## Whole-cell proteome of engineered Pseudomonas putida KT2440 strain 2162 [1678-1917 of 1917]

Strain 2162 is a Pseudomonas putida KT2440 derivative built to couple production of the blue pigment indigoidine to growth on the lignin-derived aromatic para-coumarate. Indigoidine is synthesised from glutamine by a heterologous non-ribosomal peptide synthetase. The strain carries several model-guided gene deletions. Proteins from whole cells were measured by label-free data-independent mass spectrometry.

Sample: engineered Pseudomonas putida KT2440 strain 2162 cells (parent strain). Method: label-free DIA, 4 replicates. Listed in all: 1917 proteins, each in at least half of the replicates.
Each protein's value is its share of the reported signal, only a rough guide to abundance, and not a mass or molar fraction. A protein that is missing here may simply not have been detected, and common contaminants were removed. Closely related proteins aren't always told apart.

Rank	Symbol	Protein name	Share (ppm)	Seen in
1678	allA	Ureidoglycolate lyase	12	4/4
1679	PP_4306	S-adenosylmethionine-dependent methyltransferase domain-containing protein	12	3/4
1680	PP_4314	CENP-V/GFA domain-containing protein	12	4/4
1681	flgG	Flagellar basal-body rod protein FlgG	12	2/4
1682	PP_2387	SGNH/GDSL hydrolase family protein	12	3/4
1683	PP_1971	DUF1285 domain-containing protein	12	3/4
1684	PP_2908	Transcriptional regulator, putative	12	4/4
1685	PP_2739	Sensory box protein, putative	12	3/4
1686	PP_1549	Transcriptional regulator, Cro/CI family	12	4/4
1687	PP_3406	Acetyltransferase, GNAT family	12	3/4
1688	lldD	L-lactate dehydrogenase	11	3/4
1689	PP_3033	Pyocin R2_PP, transcriptional repressor, CI/C2 family	11	4/4
1690	PP_4424	Transcriptional regulator, AsnC family	11	3/4
1691	PP_2632	Endoglucanase	11	4/4
1692	PP_3997	Glycosyl transferase, putative	11	3/4
1693	dnaG	DNA primase	11	4/4
1694	PP_0804	Protein secretion ABC efflux system, permease and ATP-binding protein	11	3/4
1695	PP_0259	Hydrolase, haloacid dehalogenase-like family	11	3/4
1696	PP_1124	Copper resistance protein D domain-containing protein	11	4/4
1697	mgtE	Magnesium transporter MgtE	11	2/4
1698	PP_0790	Inner membrane protein AmpE	11	4/4
1699	PP_2488	Succinic-semialdehyde dehydrogenase, putative	11	4/4
1700	PP_3237	Universal stress protein family	11	4/4
1701	estC	Carboxylesterase	11	4/4
1702	PP_3528	ABC transporter, periplasmic substrate-binding protein, putative	11	4/4
1703	PP_3706	ATP-grasp fold RimK-type domain-containing protein	11	4/4
1704	PP_4523	Agmatinase, putative	10	3/4
1705	rsgA	Small ribosomal subunit biogenesis GTPase RsgA	10	4/4
1706	PP_4987	Chemotaxis protein, putative	10	3/4
1707	PP_2230	Multicomponent potassium-proton antiporter, subunit A/B, putative	10	4/4
1708	nfxB	Transcriptional regulator NfxB	10	4/4
1709	PP_4068	Transcriptional regulator, Cro/CI family	10	4/4
1710	PP_0196	ABC transporter, ATP-binding protein, putative	10	3/4
1711	PP_4732	Coenzyme Q-binding protein COQ10 START domain-containing protein	10	3/4
1712	PP_2564	Quercetin 2,3-dioxygenase	10	4/4
1713	PP_2951	Transcriptional regulator, TetR family	10	4/4
1714	PP_1392	NAD-binding protein, putative	10	4/4
1715	PP_2474	Glutathione S-transferase family protein	10	2/4
1716	arsC-1	Arsenate reductase	9.9	4/4
1717	PP_0119	Transcriptional regulator, Fur family	9.9	4/4
1718	rnt	Ribonuclease T	9.9	4/4
1719	cysQ	3'(2'),5'-bisphosphate nucleotidase	9.7	4/4
1720	PP_3931	Transporter, sodium/sulfate symporter family	9.7	4/4
1721	rlmG	Ribosomal RNA large subunit methyltransferase G	9.6	2/4
1722	pstB2	Phosphate import ATP-binding protein PstB 2	9.5	3/4
1723	PP_2448	Gamma-glutamylputrescine oxidase	9.4	4/4
1724	PP_4586	M61 glycyl aminopeptidase	9.3	4/4
1725	PP_2003	Lipoprotein	9.3	4/4
1726	PP_2277	Uncharacterized protein	9.2	4/4
1727	PP_0578	Methyltransferase, putative	9.1	3/4
1728	gltR-2	DNA-binding response regulator GltR	9.1	4/4
1729	dapE	Succinyl-diaminopimelate desuccinylase	9.1	4/4
1730	colR	DNA-binding response regulator ColR	9	3/4
1731	PP_1289	UPF0246 protein PP_1289	9	3/4
1732	PP_4249	KANL3/Tex30 alpha/beta hydrolase-like domain-containing protein	8.9	4/4
1733	PP_3445	DUF1173 domain-containing protein	8.8	3/4
1734	rsmB	Ribosomal RNA small subunit methyltransferase B	8.8	2/4
1735	PP_2325	2-dehydropantoate 2-reductase	8.6	3/4
1736	PP_0285	Probable Fe(2+)-trafficking protein	8.4	3/4
1737	truD	tRNA pseudouridine synthase D	8.4	4/4
1738	wbpM	Polysaccharide biosynthesis protein	8.3	3/4
1739	PP_0056	Oxidoreductase, GMC family	8.2	3/4
1740	PP_2884	Transcriptional regulator, putative	8.2	4/4
1741	holA	DNA polymerase III, delta subunit	8.1	4/4
1742	PP_5249	Transcriptional regulator, LysR family	8.1	3/4
1743	PP_4589	D-isomer specific 2-hydroxyacid dehydrogenase family protein	8	4/4
1744	queC	7-cyano-7-deazaguanine synthase	8	2/4
1745	hslR	Heat shock protein 15	8	4/4
1746	PP_4954	Uncharacterized protein	8	2/4
1747	PP_5344	Acetyltransferase, GNAT family	7.9	4/4
1748	PP_0983	LPS export ABC transporter permease LptG	7.9	4/4
1749	PP_3291	Metallo-beta-lactamase family protein	7.8	3/4
1750	rppH	RNA pyrophosphohydrolase	7.8	4/4
1751	PP_2432	Oxygen-insensitive NAD(P)H nitroreductase	7.8	4/4
1752	PP_4836	Copper chaperone PCu(A)C	7.7	3/4
1753	PP_2569	Metabolite MFS transporter, MHS family	7.7	4/4
1754	mutL	DNA mismatch repair protein MutL	7.7	3/4
1755	PP_1879	Uncharacterized protein	7.7	3/4
1756	PP_0997	Sigma-54 dependent transcriptional regulator/sensory box protein	7.6	4/4
1757	PP_3763	CobF protein, putative	7.5	4/4
1758	PP_5390	DUF2933 domain-containing protein	7.4	4/4
1759	aapP	General amino acid ABC transporter, ATP-binding protein	7.4	4/4
1760	mgtB	Magnesium-translocating P-type ATPase	7.4	2/4
1761	PP_2638	Cellulose synthase operon C protein, putative	7.4	3/4
1762	pdxJ	Pyridoxine 5'-phosphate synthase	7.2	4/4
1763	PP_2447	Peptidase C39 family protein	7.2	3/4
1764	PP_4916	Esterase	7.1	3/4
1765	PP_5331	Long-chain acyl-CoA thioester hydrolase family protein	7.1	4/4
1766	PP_4601	Transcriptional regulator, LysR family	7	4/4
1767	PP_5134	G domain-containing protein	6.8	3/4
1768	ssuA	Sulfonate ABC transporter, periplasmic sulfonate-binding protein SsuA	6.8	3/4
1769	PP_3968	Histidine kinase	6.7	4/4
1770	PP_0359	Stress response kinase A	6.7	2/4
1771	PP_2526	Integral membrane protein	6.6	4/4
1772	PP_1899	ExbD/TolR family protein	6.6	4/4
1773	PP_2037	Aldolase, putative	6.5	3/4
1774	trpF	N-(5'-phosphoribosyl)anthranilate isomerase	6.5	2/4
1775	ppiC-1	Peptidylprolyl isomerase	6.4	3/4
1776	PP_3758	Response regulator/sensor histidine kinase	6.4	4/4
1777	PP_4551	Hydrolase, alpha/beta fold family	6.3	3/4
1778	PP_0799	Porin, putative	6.3	4/4
1779	ydiU	Protein nucleotidyltransferase YdiU	6.3	4/4
1780	PP_4289	Cytochrome c domain-containing protein	6.2	3/4
1781	PP_0354	CBS domain protein	6.1	3/4
1782	PP_4906	HDOD domain-containing protein	6.1	3/4
1783	PP_4133	Transcriptional regulator-related protein	6.1	2/4
1784	PP_4949	TldD/PmbA family protein	6.1	2/4
1785	cheZ	Protein phosphatase CheZ	6.1	2/4
1786	PP_3639	Alkyl hydroperoxide reductase AhpD	6.1	4/4
1787	PP_1406	DUF4917 domain-containing protein	6.1	3/4
1788	dadX	Alanine racemase, catabolic	6	4/4
1789	PP_2553	Major facilitator family transporter	6	3/4
1790	dctA	C4-dicarboxylate transport protein	6	3/4
1791	PP_0521	Uncharacterized protein	6	3/4
1792	fruA	Phosphotransferase system, fructose-specific IIBC component	5.9	4/4
1793	PP_4636	Beta-ketothiolase	5.8	2/4
1794	smc	Chromosome partition protein Smc	5.8	2/4
1795	PP_5378	Cytochrome c family protein	5.8	3/4
1796	emrA	Multidrug efflux MFS membrane fusion protein	5.7	4/4
1797	cheV-3	Chemotaxis protein CheV	5.7	3/4
1798	PP_1725	Nucleotide pyrophosphatase	5.7	4/4
1799	PP_1154	Sensory box protein	5.7	4/4
1800	kdpD	Histidine kinase	5.7	3/4
1801	PP_5147	Hydrolase, haloacid dehalogenase-like family	5.6	3/4
1802	PP_4564	Lipoprotein, putative	5.6	3/4
1803	nicR	HTH-type transcriptional repressor NicR	5.6	4/4
1804	PP_4904	Motility protein, MotB family	5.5	4/4
1805	aat	Leucyl/phenylalanyl-tRNA--protein transferase	5.5	4/4
1806	PP_1489	CheW domain protein	5.3	2/4
1807	PP_1111	Synthetase, putative	5.2	4/4
1808	PP_3353	Sulfatase-modifying factor (C-alpha-formyglycine-generating enzyme)	5.2	4/4
1809	PP_5198	Tetrameric acyl-CoA thioesterase	5.2	2/4
1810	PP_4583	Peptidase, putative	5.2	4/4
1811	PP_2797	Sodium:solute symporter family protein	5.1	3/4
1812	PP_4503	DNA-binding response regulator	5.1	4/4
1813	holB	DNA polymerase III, delta prime subunit	5	2/4
1814	hemK	Release factor glutamine methyltransferase	5	2/4
1815	PP_0097	DNA-binding protein	4.9	4/4
1816	lolC	Lipoprotein releasing system, permease protein	4.9	2/4
1817	PP_4618	Protein SirB1 N-terminal domain-containing protein	4.8	2/4
1818	recD	RecBCD enzyme subunit RecD	4.7	3/4
1819	aceK	Isocitrate dehydrogenase kinase/phosphatase	4.7	2/4
1820	PP_1843	Magnesium/cobalt transporter, MIT family	4.6	3/4
1821	PP_1270	Transcriptional regulator, LysR family	4.5	3/4
1822	PP_1877	GAF domain protein	4.5	4/4
1823	PP_1350	Histidine kinase	4.5	2/4
1824	PP_2381	Conserved domain protein	4.4	3/4
1825	PP_4996	Putative pre-16S rRNA nuclease	4.4	3/4
1826	pdxA	4-hydroxythreonine-4-phosphate dehydrogenase	4.4	3/4
1827	PP_5173	RND efflux transporter	4.2	4/4
1828	PP_5126	HDOD domain-containing protein	4.2	2/4
1829	PP_0163	Transcriptional regulator, GntR family	4.1	3/4
1830	PP_0225	Cysteine ABC transporter, ATP-binding protein, putative	4	4/4
1831	hyi	Hydroxypyruvate isomerase	3.9	3/4
1832	PP_4855	Osmotically-inducible lipoprotein OsmE	3.9	3/4
1833	PP_2891	Acetyltransferase, GNAT family	3.9	2/4
1834	flhF	Flagellar biosynthetic protein FlhF	3.9	2/4
1835	PP_1759	DSBA-like thioredoxin domain-containing protein	3.8	3/4
1836	PP_1617	Esterase, putative	3.7	2/4
1837	sigX	RNA polymerase sigma factor SigX	3.7	3/4
1838	PP_1779	Lipopolysaccharide ABC export system, ATP-binding protein	3.7	2/4
1839	PP_0159	CAIB/BAIF family protein	3.6	2/4
1840	PP_3527	Transcriptional regulator, TetR family	3.6	3/4
1841	PP_2016	DUF2797 domain-containing protein	3.6	3/4
1842	PP_2201	Hydrolase, alpha/beta fold family	3.5	3/4
1843	estP	Esterase EstP	3.5	4/4
1844	uhpA	DNA-binding response regulator UhpA	3.5	4/4
1845	PP_4002	ATPase, AAA family	3.4	3/4
1846	PP_1491	CheW domain protein	3.4	4/4
1847	PP_4017	JmjC domain-containing protein	3.4	4/4
1848	PP_2989	Oxidoreductase, short chain dehydrogenase/reductase family	3.4	3/4
1849	wspC	Probable biofilm formation methyltransferase WspC	3.3	2/4
1850	PP_3896	Transcriptional regulator, Cro/CI family	3.3	4/4
1851	PP_2491	ThiJ/PfpI family protein	3.3	4/4
1852	thiI	tRNA sulfurtransferase	3.2	3/4
1853	PP_4013	MutT/nudix family protein	3.2	2/4
1854	PP_4579	Transcriptional regulator, LysR family	3.2	2/4
1855	PP_3230	Phosphoribosyl transferase domain protein	3.2	4/4
1856	PP_2054	Transcriptional regulator, LysR family	3.1	2/4
1857	PP_4563	S1 motif domain-containing protein	3.1	2/4
1858	PP_3582	RND efflux transporter, outer membrane protein	3.1	4/4
1859	PP_3484	Response regulator	3	2/4
1860	PP_5330	Major facilitator family transporter	3	2/4
1861	PP_0386	Sensory box protein	3	4/4
1862	PP_5203	5-formyltetrahydrofolate cyclo-ligase	2.9	2/4
1863	PP_3650	MutT/nudix family protein	2.9	3/4
1864	PP_1209	Cold-shock domain family protein	2.9	3/4
1865	trhO	tRNA uridine(34) hydroxylase	2.9	3/4
1866	PP_1268	HtrA suppressor protein sohA, putative	2.9	2/4
1867	uvrC	UvrABC system protein C	2.7	3/4
1868	PP_0637	ISPpu15, transposase Orf2	2.7	4/4
1869	PP_2628	ABC transporter, ATP-binding protein	2.7	3/4
1870	PP_0887	Histidine kinase	2.6	2/4
1871	PP_2552	DOPA decarboxylase	2.6	3/4
1872	PP_2472	Transcriptional regulator, MerR family	2.5	3/4
1873	PP_2200	Damage-inducible protein DinB	2.5	2/4
1874	PP_5054	Glutaredoxin	2.5	2/4
1875	PP_4886	Fimbrial protein	2.4	4/4
1876	PP_3448	Bacteriophage receptor protein, putative	2.4	3/4
1877	PP_2560	Transport protein HasD, putative	2.4	3/4
1878	PP_4313	Peptidyl-prolyl cis-trans isomerase	2.4	3/4
1879	cheW	Purine-binding chemotaxis protein CheW	2.4	3/4
1880	cdsA	Phosphatidate cytidylyltransferase	2.4	2/4
1881	cmoB	tRNA U34 carboxymethyltransferase	2.3	2/4
1882	PP_1761	Sensory box protein/GGDEF family protein	2.3	2/4
1883	PP_1080	Oxidoreductase, putative	2.2	3/4
1884	PP_4232	Cytochrome c family protein	2.1	2/4
1885	PP_3364	Response regulator	2.1	2/4
1886	PP_0696	Energy transducer TonB	2.1	4/4
1887	PP_5138	Transcriptional regulator, LysR family	2	4/4
1888	pssA-2	CDP-diacylglycerol--serine O-phosphatidyltransferase	1.9	2/4
1889	dnaB	Replicative DNA helicase	1.8	2/4
1890	PP_2646	YspA cpYpsA-related SLOG domain-containing protein	1.8	2/4
1891	bolA	BolA protein	1.8	2/4
1892	PP_3960	Transcriptional regulator, TetR family	1.7	2/4
1893	dusA	tRNA-dihydrouridine(20/20a) synthase	1.7	2/4
1894	PP_1946	Oxidoreductase, short chain dehydrogenase/reductase family	1.7	2/4
1895	PP_1515	Transcriptional regulator, tetR family	1.6	2/4
1896	lpxH	UDP-2,3-diacylglucosamine hydrolase	1.5	2/4
1897	PP_5034	Uncharacterized 21.2 kDa protein in hutC 3'region	1.5	2/4
1898	osmC	Osmotically inducible protein OsmC	1.4	2/4
1899	PP_2368	Oxidoreductase, aldo/keto reductase family	1.4	2/4
1900	waaC	Heptosyltransferase I	1.4	2/4
1901	phoR	Histidine kinase	1.2	3/4
1902	PP_0180	Cytochrome c family protein	1.1	2/4
1903	cheA	Histidine kinase	1.1	2/4
1904	rbsA	Ribose ABC transporter, ATP-binding protein	1.1	2/4
1905	hemD	Uroporphyrinogen-III synthetase	1	2/4
1906	PP_1762	TenA family transcriptional regulator	0.99	2/4
1907	fruK	Phosphofructokinase	0.98	2/4
1908	algD	GDP-mannose 6-dehydrogenase	0.98	2/4
1909	rlmN	Dual-specificity RNA methyltransferase RlmN	0.97	2/4
1910	PP_4804	Lipoprotein, rare lipoprotein A family	0.91	2/4
1911	ahpF	Alkyl hydroperoxide reductase subunit F	0.9	2/4
1912	PP_3637	Sulfonate ABC transporter, ATP-binding protein, putative	0.86	2/4
1913	cobC	Cobalamin biosynthesis protein CobC	0.85	2/4
1914	PP_1272	Multidrug efflux MFS membrane fusion protein, putative	0.66	2/4
1915	PP_0166	HlyD family secretion protein	0.64	2/4
1916	PP_1523	Uncharacterized protein	0.43	2/4
1917	PP_2700	AhpC/TSA family protein	0.32	2/4